## Whole-cell proteome of engineered Pichia pastoris GS115 strains grown in shake flasks (rows 1–237 of 2373)

Cells of three Pichia pastoris (Komagataella phaffii) GS115 strains, named PCH, LH73H and LH119H, were grown in shake flasks, broken open with glass beads, and their total protein was digested and measured. P. pastoris is a methylotrophic yeast widely used as a host for producing recombinant proteins and natural products.

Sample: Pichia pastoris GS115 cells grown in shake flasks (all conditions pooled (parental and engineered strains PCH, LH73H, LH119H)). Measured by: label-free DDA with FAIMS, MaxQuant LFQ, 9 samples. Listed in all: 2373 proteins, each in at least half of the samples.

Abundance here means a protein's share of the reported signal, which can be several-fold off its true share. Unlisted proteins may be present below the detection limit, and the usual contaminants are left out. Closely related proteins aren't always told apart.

| gene | accession | protein name | abundance (ppm) | seen in |
| --- | --- | --- | --- | --- |
| AOX1 | P04842 | Alcohol oxidase 1 | 38000 | 9/9 |
| PAS_chr3_0932 | C4R606 | Formate dehydrogenase | 25000 | 9/9 |
| PAS_chr3_0834 | C4R5Q0 | Transketolase, similar to Tkl2p | 22000 | 9/9 |
| PAS_chr3_0841 | C4R5Q6 | Dihydroxyacetone kinase, required for detoxification of dihydroxyacetone (DHA) | 15000 | 9/9 |
| PAS_chr1-4_0314 | C4QY32 | (2E,6E)-farnesyl diphosphate synthase | 14000 | 9/9 |
| PAS_chr3_0832 | C4R5P8 | Transketolase, similar to Tkl2p | 13000 | 9/9 |
| PAS_FragB_0052 | C4QZB0 | Elongation factor 1-alpha | 13000 | 9/9 |
| PAS_chr2-2_0131 | C4R2S1 | Catalase | 10000 | 9/9 |
| PAS_chr4_0210 | C4R760 | Major ADP/ATP carrier of the mitochondrial inner membrane | 10000 | 9/9 |
| PAS_chr4_0552 | C4R887 | ATPase involved in protein folding and nuclear localization signal (NLS)-directed nuclear transport | 8400 | 9/9 |
| PAS_chr2-1_0191 | C4QZX5 | 3-hydroxy-3-methylglutaryl coenzyme A synthase | 8300 | 9/9 |
| PAS_chr2-1_0238 | C4R024 | Malate dehydrogenase | 8300 | 9/9 |
| PAS_chr2-2_0165 | C4R2N5 | ATP synthase subunit beta | 8100 | 9/9 |
| PAS_chr1-4_0130 | C4QXI5 | Heat shock protein Hsp90 | 7800 | 9/9 |
| PAS_chr2-1_0472 | C4R0S8 | Mitochondrial alcohol dehydrogenase isozyme III | 7600 | 9/9 |
| PAS_chr3_0867 | C4R5T5 | S-formylglutathione hydrolase | 7500 | 9/9 |
| PAS_chr1-1_0107 | C4QW46 | Glutamate dehydrogenase | 7100 | 9/9 |
| PAS_chr4_0974 | C4R862 | Aspartate transaminase | 6900 | 9/9 |
| PAS_chr1-1_0200 | C4QWE4 | Aspartate aminotransferase | 6600 | 9/9 |
| PAS_chr2-1_0437 | C4R0P1 | Glyceraldehyde-3-phosphate dehydrogenase | 6400 | 9/9 |
| PAS_chr2-2_0392 | C4R1Z2 | Mitochondrial porin (Voltage-dependent anion channel), outer membrane protein | 6400 | 9/9 |
| PAS_chr4_0102 | C4R6V3 | Nuclear protein required for transcription of MXR1 | 6300 | 9/9 |
| PAS_chr4_0815 | C4R911 | Malate dehydrogenase | 6200 | 9/9 |
| PAS_chr3_1028 | C4R6A5 | S-(hydroxymethyl)glutathione dehydrogenase | 5900 | 9/9 |
| PAS_chr1-1_0382 | C4QWY6 | Protein component of the large (60S) ribosomal subunit, nearly identical to Rpl9Ap | 5800 | 9/9 |
| PAS_chr2-1_0160 | C4QZU2 | 5-methyltetrahydropteroyltriglutamate--homocysteine S-methyltransferase | 5700 | 9/9 |
| PAS_chr2-1_0853 | C4R0W4 | Aldedh domain-containing protein | 5700 | 9/9 |
| PAS_chr3_1093 | C4R6H4 | V-type proton ATPase subunit a | 5600 | 9/9 |
| PAS_chr4_0982 | C4R8M3 | Uncharacterized protein | 5400 | 9/9 |
| PAS_chr2-2_0220 | C4R2H3 | Thioredoxin peroxidase, acts as both a ribosome-associated and free cytoplasmic antioxidant | 5300 | 9/9 |
| PAS_chr3_1071 | C4R6E8 | Translation elongation factor EF-1 gamma | 5300 | 9/9 |
| PAS_chr3_0576 | C4R4Y8 | ATP synthase subunit alpha | 5300 | 9/9 |
| PAS_chr1-1_0002 | C4QVS9 | Plasma membrane ATPase | 5200 | 9/9 |
| PAS_chr2-1_0376 | C4R0H3 | Putative GTPase, member of the Obg family | 5100 | 9/9 |
| PAS_chr3_0082 | C4R3H8 | Phosphopyruvate hydratase | 5100 | 9/9 |
| PAS_chr3_0731 | C4R5E4 | Cytoplasmic ATPase that is a ribosome-associated molecular chaperone | 5000 | 9/9 |
| PAS_chr2-1_0504 | C4R0W1 | Peroxisomal membrane protein | 4700 | 9/9 |
| PAS_chr3_0837 | C4R5Q2 | Uncharacterized protein | 4400 | 9/9 |
| PAS_chr1-4_0615 | C4QZ00 | Mitochondrial phosphate carrier protein | 4400 | 9/9 |
| PAS_chr3_0277 | C4R430 | 6-phosphogluconate dehydrogenase, decarboxylating | 4200 | 9/9 |
| PAS_chr1-4_0547 | C4QYS9 | Peroxiredoxin | 3900 | 9/9 |
| PAS_chr3_0868 | C4R5T8 | Fructose-bisphosphatase | 3900 | 9/9 |
| PAS_chr1-1_0432 | C4QX36 | Ketol-acid reductoisomerase, mitochondrial | 3700 | 9/9 |
| PAS_chr2-1_0779 | C4R1R2 | Ribosomal protein 51 (Rp51) of the small (40s) subunit | 3600 | 9/9 |
| PAS_chr3_0951 | C4R626 | Triosephosphate isomerase | 3500 | 9/9 |
| PAS_chr3_0449 | C4R4L0 | Putative dihydrokaempferol 4-reductase | 3500 | 9/9 |
| PAS_chr1-4_0490 | C4QYM0 | 60S acidic ribosomal protein P2-A | 3500 | 9/9 |
| PAS_chr3_0876 | C4R5U7 | S-adenosylmethionine synthase | 3500 | 9/9 |
| PAS_chr3_0230 | C4R3X8 | ATPase involved in protein folding and the response to stress | 3400 | 9/9 |
| PAS_chr1-1_0439 | C4QX43 | 40S ribosomal protein S8 | 3300 | 9/9 |
| PAS_chr4_0041 | C4R6P3 | Protein component of the large (60S) ribosomal subunit | 3300 | 9/9 |
| PAS_chr2-1_0428 | C4R0M7 | Histone H2B | 3200 | 9/9 |
| PAS_chr3_0890 | C4R5W1 | Adenosylhomocysteinase | 3100 | 9/9 |
| PAS_chr2-1_0701 | C4R1H5 | HotDog ACOT-type domain-containing protein | 3100 | 9/9 |
| PAS_chr3_0227 | C4R3X5 | Primary component of eisosomes | 3100 | 9/9 |
| PAS_chr1-1_0189 | C4QWD2 | Protein component of the large (60S) ribosomal subunit, nearly identical to Rpl12Ap | 3000 | 9/9 |
| PAS_chr2-2_0148 | C4R2Q4 | Cell wall protein that contains a putative GPI-attachment site | 3000 | 9/9 |
| PAS_chr1-4_0304 | C4QY22 | Acetyl-CoA C-acetyltransferase (Acetoacetyl-CoA thiolase), cytosolic enzyme | 3000 | 9/9 |
| PAS_chr4_0330 | C4R7J7 | Methionine and cysteine synthase (O-acetyl homoserine-O-acetyl serine sulfhydrylase) | 3000 | 9/9 |
| PAS_chr1-1_0216 | C4QWG3 | 60S ribosomal protein L8 | 2900 | 9/9 |
| PAS_chr2-2_0257 | C4R2D3 | Protein component of the small (40S) ribosomal subunit | 2900 | 9/9 |
| PAS_chr4_0786 | C4R8X7 | Superoxide dismutase | 2900 | 9/9 |
| RPS1 | C4R853 | Small ribosomal subunit protein eS1 | 2900 | 9/9 |
| PAS_chr2-2_0109 | C4R2U4 | Protein component of the large (60S) ribosomal subunit | 2800 | 9/9 |
| PAS_chr2-1_0449 | C4R0Q2 | GTP-binding nuclear protein | 2800 | 9/9 |
| PAS_chr1-3_0068 | C4QV50 | 60S acidic ribosomal protein P0 | 2700 | 9/9 |
| PAS_chr4_0246 | C4R7A1 | 40S ribosomal protein S4 | 2700 | 9/9 |
| PAS_chr3_1124 | C4R6K6 | PhoD-like phosphatase domain-containing protein | 2700 | 9/9 |
| PAS_chr4_0737 | C4R8S5 | NADH-cytochrome b5 reductase | 2700 | 9/9 |
| PAS_chr3_0365 | C4R4C3 | Mitochondrial matrix ATPase | 2700 | 9/9 |
| PAS_FragD_0013 | C4R9C0 | Protein component of the small (40S) ribosomal subunit | 2700 | 9/9 |
| PAS_chr4_0842 | C4R936 | Lactoylglutathione lyase | 2700 | 9/9 |
| PAS_chr3_1200 | C4R4Z8 | 40S ribosomal protein S12 | 2700 | 9/9 |
| PAS_chr2-2_0127 | C4R2S5 | Peroxidase | 2700 | 9/9 |
| PAS_chr1-4_0491 | C4QYM1 | Protein component of the small (40S) ribosomal subunit | 2600 | 9/9 |
| PAS_c131_0011 | C4R389 | Ribosomal_L14e domain-containing protein | 2600 | 9/9 |
| PAS_chr1-4_0589 | C4QYX3 | Protein component of the small (40S) subunit, essential for control of translational accuracy | 2600 | 9/9 |
| PAS_chr2-1_0481 | C4R0T7 | Ribosomal protein 59 of small subunit, required for ribosome assembly and 20S pre-rRNA processing | 2600 | 9/9 |
| PAS_chr1-4_0063 | C4QXC0 | G-protein beta subunit and guanine nucleotide dissociation inhibitor for Gpa2p | 2600 | 9/9 |
| PAS_chr1-1_0319 | C4QWS2 | Fructose-bisphosphate aldolase | 2600 | 9/9 |
| PAS_chr2-1_0812 | C4QZQ5 | Elongation factor 2 | 2600 | 9/9 |
| PAS_chr2-1_0313 | C4R0A4 | Bifunctional enzyme with alcohol dehydrogenase and glutathione-dependent formaldehyde dehydrogenase | 2600 | 9/9 |
| PAS_chr4_0414 | C4R7T8 | Protein component of the small (40S) ribosomal subunit | 2600 | 9/9 |
| PAS_chr4_0785 | C4R8X6 | Glutamine synthetase | 2600 | 9/9 |
| PAS_chr1-3_0104 | C4QV90 | Aconitate hydratase, mitochondrial | 2500 | 9/9 |
| PAS_chr3_0099 | C4R3J3 | Mitochondrial NAD+ transporter, involved in the transport of NAD+ into the mitochondria (see also YE) | 2500 | 9/9 |
| PAS_chr2-1_0022 | C4QZE7 | Protein component of the large (60S) ribosomal subunit, nearly identical to Rpl7Ap and has similarit | 2500 | 9/9 |
| PAS_chr3_0595 | C4R506 | Translation initiation factor eIF4A, identical to Tif1p | 2500 | 9/9 |
| PAS_chr4_0038 | C4R6N9 | Translational elongation factor 3, stimulates the binding of aminoacyl-tRNA (AA-tRNA) to ribosomes | 2500 | 9/9 |
| PAS_chr1-4_0353 | C4QY72 | Protein component of the small (40S) ribosomal subunit | 2500 | 9/9 |
| PAS_chr1-1_0345 | C4QWU8 | Protein component of the large (60S) ribosomal subunit | 2400 | 9/9 |
| PAS_chr2-1_0482 | C4R0T8 | Protein component of the small (40S) ribosomal subunit | 2400 | 9/9 |
| PAS_chr1-3_0034 | C4QV16 | Protein component of the large (60S) ribosomal subunit, nearly identical to Rpl4Ap | 2400 | 9/9 |
| PAS_chr2-1_0809 | C4QZN3 | 14_3_3 domain-containing protein | 2400 | 9/9 |
| PAS_chr3_0040 | C4R3D1 | Mitochondrial inner membrane transporter, exports 2-oxoadipate and 2-oxoglutarate from the mitochond | 2400 | 9/9 |
| PAS_chr4_0180 | C4R731 | Protein component of the large (60S) ribosomal subunit | 2300 | 9/9 |
| PAS_chr2-2_0059 | C4R300 | Nucleoside diphosphate kinase | 2300 | 9/9 |
| ACT1 | Q9P4D1 | Actin | 2300 | 9/9 |
| PAS_chr2-1_0783 | C4R1R7 | Protein component of the small (40S) ribosomal subunit | 2300 | 9/9 |
| RPS0 | C4QYK0 | Small ribosomal subunit protein uS2 | 2300 | 9/9 |
| PAS_chr1-1_0191 | C4QWD4 | ATP synthase subunit 5, mitochondrial | 2200 | 9/9 |
| PAS_chr2-2_0480 | C4R2E7 | Thioredoxin reductase | 2200 | 9/9 |
| PAS_chr3_0434 | C4R4J8 | Mitochondrial amino acid transporter | 2200 | 9/9 |
| PAS_chr1-1_0475 | C4QW60 | Citrate synthase | 2200 | 9/9 |
| PAS_chr1-3_0172 | C4QVG1 | Nascent polypeptide-associated complex subunit beta | 2100 | 9/9 |
| PAS_chr4_0043 | C4R6P6 | Mitochondrial aldehyde dehydrogenase | 2100 | 9/9 |
| PAS_chr2-1_0429 | C4R0M8 | Histone H2A | 2100 | 9/9 |
| PAS_chr1-3_0187 | C4QVH7 | Mevalonate kinase | 2100 | 9/9 |
| PAS_chr1-4_0465 | C4QYJ4 | ATP synthase subunit gamma | 2100 | 9/9 |
| PAS_chr4_0158 | C4R708 | Tetradecameric mitochondrial chaperonin | 2000 | 9/9 |
| PAS_chr4_0212 | C4R763 | D-ribose-5-phosphate ketol-isomerase | 2000 | 9/9 |
| PAS_chr2-2_0326 | C4R256 | 40S ribosomal protein S25 | 2000 | 9/9 |
| PAS_chr4_0131 | C4R6Y3 | Protein component of the large (60S) ribosomal subunit | 2000 | 9/9 |
| PAS_chr1-4_0239 | C4QXV1 | Protein component of the large (60S) ribosomal subunit, nearly identical to Rpl34Bp | 2000 | 9/9 |
| PAS_chr4_0211 | C4R762 | 40S ribosomal protein S7 | 2000 | 9/9 |
| PAS_chr1-3_0115 | C4QVA2 | Protein component of the small (40S) ribosomal subunit | 2000 | 9/9 |
| PAS_chr1-4_0429 | C4QYF6 | Isopentenyl-diphosphate Delta-isomerase | 2000 | 9/9 |
| PAS_chr1-4_0292 | C4QY07 | Phosphoglycerate kinase | 2000 | 9/9 |
| PAS_chr2-1_0640 | C4R1B0 | Nitroreductase domain-containing protein | 2000 | 9/9 |
| PAS_chr1-3_0300 | C4QVD0 | 60S ribosomal protein L23-B | 1900 | 9/9 |
| PAS_chr2-2_0318 | C4R264 | Phosphomevalonate kinase | 1900 | 9/9 |
| PAS_chr3_0826 | C4R5P4 | Phosphoglycerate mutase | 1800 | 9/9 |
| PAS_chr1-4_0043 | C4QXA1 | Co-chaperone that binds to and regulates Hsp90 family chaperones | 1800 | 9/9 |
| PAS_chr4_0284 | C4R7E5 | Thioredoxin | 1800 | 9/9 |
| PAS_chr1-1_0433 | C4QX37 | Mitochondrial peroxiredoxin (1-Cys Prx) with thioredoxin peroxidase activity | 1800 | 9/9 |
| PAS_chr2-1_0767 | C4R1P7 | Acetyl-coenzyme A synthetase | 1800 | 9/9 |
| PAS_chr3_1057 | C4R6D3 | Protein component of the large (60S) ribosomal subunit, has similarity to rat L32 ribosomal protein | 1800 | 9/9 |
| PAS_chr4_0669 | C4R8K3 | Protein component of the large (60S) ribosomal subunit, nearly identical to Rpl11Bp | 1800 | 9/9 |
| PAS_chr4_0413 | C4R7T7 | Protein component of the large (60S) ribosomal subunit, nearly identical to Rpl13Bp | 1700 | 9/9 |
| PAS_chr3_0870 | C4R5U0 | GDP-mannose pyrophosphorylase (Mannose-1-phosphate guanyltransferase) | 1700 | 9/9 |
| PAS_chr3_0762 | C4R5H6 | Protein component of the small (40S) ribosomal subunit | 1600 | 9/9 |
| PAS_chr1-1_0187 | C4QWD1 | Midasin | 1600 | 9/9 |
| PAS_chr1-1_0447 | C4QX51 | Saccharopine dehydrogenase | 1600 | 9/9 |
| PAS_chr1-3_0028 | C4QV10 | Pyrophosphate phospho-hydrolase | 1600 | 9/9 |
| PAS_chr1-3_0264 | C4QVQ4 | Peptidyl-prolyl cis-trans isomerase | 1600 | 9/9 |
| PAS_chr1-1_0099 | C4QW38 | Core subunit of the ubiquinol-cytochrome c reductase complex (Bc1 complex) | 1600 | 9/9 |
| PAS_chr1-4_0275 | C4QXY6 | N-terminally acetylated ribosomal protein L37 of the large (60S) ribosomal subunit | 1600 | 9/9 |
| PAS_chr2-2_0024 | C4R339 | Pyruvate carboxylase | 1500 | 9/9 |
| PAS_chr1-1_0276 | C4QWM4 | Endoplasmic reticulum transmembrane protein | 1500 | 9/9 |
| PAS_chr1-4_0422 | C4QYE8 | 40S small ribosomal subunit | 1500 | 9/9 |
| PAS_chr3_0763 | C4R5H7 | Spore-specific water channel that mediates the transport of water across cell membranes | 1500 | 9/9 |
| PAS_chr2-2_0177 | C4R2M0 | Sedoheptulose 1,7-bisphosphatase | 1500 | 9/9 |
| PAS_chr2-1_0660 | C4R1D1 | 5-aminoimidazole-4-carboxamide ribonucleotide formyltransferase | 1500 | 9/9 |
| PAS_chr1-1_0183 | C4QWC5 | Ribosomal protein | 1500 | 9/9 |
| PAS_chr1-4_0421 | C4QYE7 | Homocitrate synthase | 1500 | 9/9 |
| PAS_chr2-1_0140 | C4QZS3 | Endoplasmic reticulum chaperone BiP | 1500 | 9/9 |
| PAS_chr3_0460 | C4R4M3 | ATP synthase subunit 4, mitochondrial | 1400 | 9/9 |
| PAS_chr2-1_0755 | C4R1N4 | Alpha-NAC | 1400 | 9/9 |
| PAS_chr3_1048 | C4R6C4 | Eukaryotic translation initiation factor 5A | 1400 | 9/9 |
| PAS_chr1-1_0484 | C4QWF3 | ATP synthase subunit d, mitochondrial | 1400 | 9/9 |
| PAS_chr2-2_0236 | C4R2F6 | Uncharacterized protein | 1400 | 9/9 |
| PAS_c034_0036 | C4R2J7 | Histone H3 | 1400 | 7/9 |
| PAS_chr1-4_0680 | C4QYE9 | 60S ribosomal protein L21 | 1400 | 9/9 |
| PAS_chr4_0416 | C4R7U0 | Alanine--glyoxylate aminotransferase | 1400 | 9/9 |
| PAS_chr3_0410 | C4R4H3 | Ornithine aminotransferase | 1400 | 9/9 |
| PAS_chr2-1_0480 | C4R0T6 | Mitochondrial inner membrane protein | 1400 | 9/9 |
| PAS_chr2-1_0086 | C4QZL3 | Ribosomal protein L30 of the large (60S) ribosomal subunit, nearly identical to Rpl24Ap and has simi | 1400 | 9/9 |
| PAS_chr3_0824 | C4R5P1 | Subunit VI of cytochrome c oxidase | 1400 | 9/9 |
| PAS_chr2-1_0748 | C4R1M5 | Glutathione S-transferase UstS-like C-terminal domain-containing protein | 1400 | 9/9 |
| PAS_c034_0035 | C4R2J6 | Histone H4 | 1300 | 9/9 |
| PAS_chr2-1_0518 | C4R0X7 | Hsp90 cochaperone, interacts with the Ssa group of the cytosolic Hsp70 chaperones | 1300 | 9/9 |
| PAS_chr2-2_0142 | C4R2Q9 | Aspartate carbamoyltransferase | 1300 | 9/9 |
| PAS_chr2-2_0137 | C4R2R4 | Cystathionine beta-synthase | 1300 | 9/9 |
| PAS_chr2-2_0087 | C4R2W7 | ADP-ribosylation factor, GTPase of the Ras superfamily | 1300 | 9/9 |
| PAS_chr4_0654 | C4R8I7 | Karyopherin involved in nuclear import and export | 1300 | 9/9 |
| PAS_FragD_0026 | C4R9A6 | ATPase in ER, nuclear membrane and cytosol with homology to mammalian p97 | 1300 | 9/9 |
| PAS_chr2-1_0584 | C4R146 | Protein component of the small (40S) ribosomal subunit | 1300 | 9/9 |
| PAS_chr3_0253 | C4R404 | Acetyl-CoA deacylase | 1200 | 9/9 |
| PAS_chr2-1_0490 | C4R0U7 | Nitrogen catabolite repression transcriptional regulator | 1200 | 9/9 |
| PAS_chr1-4_0042 | C4QXA0 | Glucose-6-phosphate 1-epimerase | 1200 | 9/9 |
| PAS_chr4_0844 | C4R938 | Protein disulfide isomerase, multifunctional protein resident in the endoplasmic reticulum lumen | 1200 | 9/9 |
| PAS_chr4_0624 | C4R8F9 | Phosphotransferase | 1200 | 9/9 |
| PAS_chr1-1_0008 | C4QVT8 | Fatty acid synthase subunit beta | 1200 | 9/9 |
| PAS_chr4_0415 | C4R7T9 | Serine hydroxymethyltransferase | 1200 | 9/9 |
| MET3 | C4QXW4 | Sulfate adenylyltransferase | 1200 | 9/9 |
| PAS_chr3_0528 | C4R4U1 | Saccharopine dehydrogenase (NADP+, L-glutamate-forming) | 1200 | 9/9 |
| PAS_chr2-1_0522 | C4R0Y3 | Translationally-controlled tumor protein homolog | 1200 | 9/9 |
| PAS_chr2-2_0066 | C4R2Z2 | Protein chaperone involved in regulation of the HSP90 and HSP70 functions | 1100 | 9/9 |
| PAS_chr1-1_0072 | C4QW09 | Fructose-bisphosphate aldolase | 1100 | 9/9 |
| PAS_chr1-4_0426 | C4QYF3 | Endo-beta-1,3-glucanase, major protein of the cell wall, involved in cell wall maintenance | 1100 | 9/9 |
| PAS_chr1-3_0226 | C4QVL4 | 1,3-beta-glucanosyltransferase | 1100 | 9/9 |
| PAS_FragB_0036 | C4QZ92 | 60S ribosomal protein L36 | 1100 | 9/9 |
| PAS_chr4_0433 | C4R7V9 | NADPH-dependent alpha-keto amide reductase | 1100 | 9/9 |
| PAS_chr3_0627 | C4R537 | Protein that binds to cruciform DNA structures | 1100 | 9/9 |
| PAS_chr2-2_0054 | C4R305 | Protein component of the large (60S) ribosomal subunit | 1100 | 9/9 |
| PAS_chr2-1_0322 | C4R0B4 | Calnexin | 1100 | 9/9 |
| PAS_chr2-1_0308 | C4R099 | Glucose-6-phosphate 1-dehydrogenase | 1100 | 9/9 |
| PAS_chr1-4_0557 | C4QYT9 | Mitochondrial ribosomal protein of the large subunit | 1100 | 9/9 |
| PAS_chr3_0675 | C4R588 | Asparagine synthase (glutamine-hydrolyzing) | 1100 | 9/9 |
| PAS_chr4_0892 | C4R987 | ATP synthase subunit e, mitochondrial | 1100 | 9/9 |
| PAS_chr3_1024 | C4R6A0 | NAD(+)-dependent glutamate synthase (GOGAT) | 1100 | 9/9 |
| PAS_chr4_0684 | C4R8L9 | Arginase | 1100 | 9/9 |
| PAS_chr3_0615 | C4R526 | Subunit Va of cytochrome c oxidase | 1100 | 9/9 |
| PAS_c034_0018 | C4R9E0 | Alcohol dehydrogenase | 1100 | 9/9 |
| PAS_chr1-4_0238 | C4QXV0 | Mitochondrial protein involved in maintenance of the mitochondrial genome | 1100 | 9/9 |
| PAS_chr3_0937 | C4R612 | 3-hydroxyisobutyryl-CoA hydrolase, mitochondrial | 1100 | 9/9 |
| PAS_chr4_0292 | C4R7F4 | 40S ribosomal protein S24 | 1000 | 9/9 |
| PAS_chr2-2_0230 | C4R2G2 | 3-hydroxy-3-methylglutaryl coenzyme A reductase | 1000 | 9/9 |
| PAS_chr1-4_0561 | C4QYU3 | Phosphotransferase | 1000 | 9/9 |
| PAS_chr2-1_0097 | C4QZM5 | Polyadenylate-binding protein | 1000 | 9/9 |
| PAS_chr1-1_0019 | C4QVU9 | Component of the TREX complex required for nuclear mRNA export | 1000 | 9/9 |
| PAS_chr3_0710 | C4R5C5 | Ubiquitin-conjugating enzyme that mediates selective degradation of short-lived and abnormal protein | 1000 | 9/9 |
| PAS_chr4_0550 | C4R885 | Aldo_ket_red domain-containing protein | 1000 | 9/9 |
| PAS_chr4_0622 | C4R8F7 | Uncharacterized protein | 1000 | 9/9 |
| PAS_chr1-1_0219 | C4QWG6 | Protein component of the large (60S) ribosomal subunit | 1000 | 9/9 |
| PAS_chr3_0054 | C4R3E7 | 60S ribosomal protein L20 | 1000 | 9/9 |
| PAS_chr2-1_0456 | C4R0Q9 | NADH-ubiquinone oxidoreductase 78 kDa subunit, mitochondrial | 1000 | 9/9 |
| PAS_chr3_0744 | C4R5F8 | Aldose reductase involved in methylglyoxal, d-xylose and arabinose metabolism | 990 | 9/9 |
| PAS_chr2-2_0375 | C4R206 | Peptidylprolyl isomerase | 980 | 9/9 |
| PAS_chr2-1_0153 | C4QZT6 | Protein that stimulates strand exchange by facilitating Rad51p binding to single-stranded DNA | 970 | 6/9 |
| PAS_chr2-1_0087 | C4QZL4 | Protein component of the large (60S) ribosomal subunit, has similarity to rat L30 ribosomal protein | 970 | 9/9 |
| PAS_chr2-1_0502 | C4R0V9 | Thiol-specific peroxiredoxin, reduces hydroperoxides to protect against oxidative damage | 960 | 9/9 |
| PAS_chr1-4_0608 | C4QYZ3 | Aromatic aminotransferase I, expression is regulated by general control of amino acid biosynthesis | 960 | 9/9 |
| PAS_chr1-1_0309 | C4QWR3 | H(+)-transporting two-sector ATPase | 950 | 9/9 |
| PAS_chr3_0815 | C4R5N2 | Vacuolar protein sorting-associated protein 70 | 940 | 9/9 |
| PAS_chr1-4_0569 | C4QYV1 | Primary component of eisosomes | 930 | 9/9 |
| PAS_chr1-4_0218 | C4QXT0 | Phospho-2-dehydro-3-deoxyheptonate aldolase | 920 | 9/9 |
| PAS_chr2-2_0329 | C4R253 | Adenylosuccinate lyase | 920 | 9/9 |
| PAS_chr4_0391 | C4R7R5 | Component of the TOM (Translocase of outer membrane) complex | 910 | 9/9 |
| PAS_chr1-1_0233 | C4QWH9 | Isocitrate dehydrogenase | 900 | 9/9 |
| PAS_chr2-1_0571 | C4R133 | Putative_PNPOx domain-containing protein | 890 | 9/9 |
| PAS_chr1-4_0504 | C4QYN4 | 40S ribosomal protein subunit | 890 | 9/9 |
| PAS_chr4_0018 | C4R6L9 | Cytochrome c, isoform 1 | 880 | 9/9 |
| PAS_chr3_0216 | C4R3W1 | Citrulline--aspartate ligase | 880 | 9/9 |
| PAS_chr4_0139 | C4R6Z0 | Protein component of the large (60S) ribosomal subunit | 870 | 9/9 |
| PAS_chr4_0267 | C4R7C6 | Protein component of the large (60S) ribosomal subunit | 870 | 9/9 |
| PAS_chr2-2_0337 | C4R245 | Transaldolase | 850 | 9/9 |
| PAS_chr4_0348 | C4R7L7 | Ribosomal protein 28 (Rp28) of the small (40S) ribosomal subunit | 850 | 9/9 |
| PAS_chr2-1_0657 | C4R1C8 | D-3-phosphoglycerate dehydrogenase | 850 | 9/9 |
| PAS_chr2-1_0361 | C4R0F7 | Subunit IV of cytochrome c oxidase | 850 | 9/9 |
| PAS_chr3_1084 | C4R6G5 | Assimilatory sulfite reductase (NADPH) | 850 | 9/9 |
| PAS_chr3_0188 | C4R3T2 | Major of three pyruvate decarboxylase isozymes | 830 | 9/9 |
| PAS_chr1-3_0094 | C4QV80 | Dihydrolipoyllysine-residue succinyltransferase | 830 | 9/9 |
| PAS_chr4_0228 | C4R783 | Acetolactate synthase | 830 | 9/9 |
| PAS_chr2-2_0347 | C4R235 | GTP-binding protein of the ras superfamily required for bud site selection | 830 | 7/9 |
| PAS_c034_0029 | C4R9F1 | Heat shock protein | 820 | 9/9 |
| PAS_chr2-1_0769 | C4R1P9 | Pyruvate kinase | 820 | 9/9 |

The top of the list is dominated by methanol-utilisation enzymes: alcohol oxidase 1, formate dehydrogenase, dihydroxyacetone kinase, the two transketolase-like dihydroxyacetone synthases, catalase, S-(hydroxymethyl)glutathione dehydrogenase and S-formylglutathione hydrolase. This is the typical profile of P. pastoris growing on methanol. Farnesyl diphosphate synthase and HMG-CoA synthase also rank among the most abundant proteins, which fits strains engineered to push flux through the mevalonate pathway toward terpene production. Values are each protein's share of the total measured intensity, not absolute amounts.